RCG53953, isoform CRA_a (LOC103690005), Rattus norvegicus

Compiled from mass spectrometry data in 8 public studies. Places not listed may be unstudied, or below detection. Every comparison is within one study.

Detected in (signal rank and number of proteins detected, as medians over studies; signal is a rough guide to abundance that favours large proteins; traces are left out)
• spermatids  no. 400 of 4200 (1 study)
• spermatocytes  no. 470 of 4300 (1 study)
• heart primordium  no. 880 of 7200 (1 study)
• primitive heart tube  no. 900 of 7100 (1 study)
• PC12 cells  no. 810 of 3600 (1 study)
• Sertoli cells  no. 1400 of 4400 (1 study)
• heart left ventricle  no. 1600 of 3300 (2 studies, 1100 to 2200)
• neurointermediate lobe of pituitary  no. 2500 of 7000 (1 study)
• heart  no. 2800 of 6700 (1 study)
• thymus  no. 2500 of 3800 (1 study)